**Danio rerio hint1 (Histidine triad nucleotide-binding protein 1)**

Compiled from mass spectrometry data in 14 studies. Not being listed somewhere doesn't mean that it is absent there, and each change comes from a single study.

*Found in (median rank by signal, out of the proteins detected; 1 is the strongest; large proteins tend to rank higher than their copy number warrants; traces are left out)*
liver — #290 of 5200 (1 study)
PAC2 cells — #490 of 6400 (1 study)
tectum and habenula — #170 of 720 (1 study)
telencephalon — #220 of 700 (1 study)
eye — #430 of 2700 (1 study)
medulla oblongata — #210 of 580 (1 study)
atrium — #670 of 5300 (1 study)
ventricle — #660 of 5000 (1 study)
sperm — #800 of 4700 (1 study)
endothelial cells — #540 of 2000 (1 study)
testis — #430 of 1100 (1 study)
larval trunk — #1600 of 5700 (1 study)
larva — #1800 of 6000 (1 study)
embryo — #2000 of 3800 (3 studies, 560 to 3300)

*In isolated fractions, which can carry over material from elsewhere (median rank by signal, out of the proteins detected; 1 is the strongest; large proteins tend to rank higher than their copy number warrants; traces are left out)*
lens, cortex — #400 of 1600 (1 study)

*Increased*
day 28 (late stationary phase) vs day 4 (early exponential phase) [zebrafish PAC2 embryonic cell line cultured cells]: 1.9-fold (n=3)